5576079, MICOS complex subunit MIC13, Aedes aegypti

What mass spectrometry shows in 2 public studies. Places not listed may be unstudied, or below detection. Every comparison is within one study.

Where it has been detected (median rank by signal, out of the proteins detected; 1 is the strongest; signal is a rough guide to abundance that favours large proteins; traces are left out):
adult female — #250 of 450 (1 study)
larva — #430 of 860 (1 study)
testis (Aedes aegypti with Wolbachia pipientis) — #1500 of 2400 (1 study)